== AAA family ATPase, putative (PF3D7_1139500.1) in Plasmodium falciparum ==

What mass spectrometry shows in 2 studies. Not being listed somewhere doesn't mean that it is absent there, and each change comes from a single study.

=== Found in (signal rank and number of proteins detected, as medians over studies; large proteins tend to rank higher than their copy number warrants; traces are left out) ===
* stage V gametocytes: rank 1200 of 2300 (1 study)
* cultured cells: rank 2100 of 4200 (1 study)

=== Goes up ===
* Plasmodium falciparum IGP2 gametocytes in cultured human red blood cells | DPL deletion vs wild type, day 6 | 2.3x (n=4)
* Plasmodium falciparum IGP2 gametocytes in cultured human red blood cells | DPL deletion vs wild type, day 9 | 2.5x (n=4)

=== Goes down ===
* Plasmodium falciparum parasites in cultured human red blood cells, whole cell lysate | GID1 knockout vs wild type | 2.7x (n=5)
* Plasmodium falciparum parasites in cultured human red blood cells, whole cell lysate | GID2 knockout vs wild type | 7.9x (n=5)